# Oryctolagus cuniculus PDLIM5 (PDZ and LIM domain 5)

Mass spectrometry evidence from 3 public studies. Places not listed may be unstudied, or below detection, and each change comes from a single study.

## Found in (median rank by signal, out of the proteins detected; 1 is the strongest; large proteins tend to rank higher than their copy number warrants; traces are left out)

- heart left ventricle: rank 100 of 4300 (1 study)
- liver (Oryctolagus cuniculus with Rabbit haemorrhagic disease virus): rank 590 of 1200 (1 study)

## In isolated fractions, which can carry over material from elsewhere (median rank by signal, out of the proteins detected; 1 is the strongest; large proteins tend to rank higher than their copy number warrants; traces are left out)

- sperm, membranes: rank 130 of 680 (1 study)